Title: CELE_K07C11.3 NTR domain-containing protein, Caenorhabditis elegans

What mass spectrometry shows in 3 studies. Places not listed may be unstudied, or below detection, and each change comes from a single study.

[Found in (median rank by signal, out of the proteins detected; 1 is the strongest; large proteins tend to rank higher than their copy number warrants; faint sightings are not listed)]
• whole body  #2000 of 4900 (2 studies, 1600 to 2300)

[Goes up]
• whole L1 larvae of Caenorhabditis elegans lin-52(n771) mutants | UV-B (60 mJ/cm2, 6 h) vs mock treatment | 2-fold (n=5)
• whole adult C. elegans worms | day 5 vs day 1 of adulthood, wild type | 4.6-fold (n=4)
• whole adult C. elegans worms | day 15 vs day 1 of adulthood, wild type | 3.2-fold (n=4)
• whole adult C. elegans worms | daf-2(e1370) vs wild type, both at day 15 of adulthood | 1.7-fold (n=4)
• whole adult Caenorhabditis elegans worms fed E. coli HT115 | tif-1A RNAi vs control RNAi at adult day 12 | 1.7-fold (n=5)
• whole adult Caenorhabditis elegans worms fed E. coli HT115 | adult day 12 vs adult day 2, both control RNAi | 3-fold (n=5)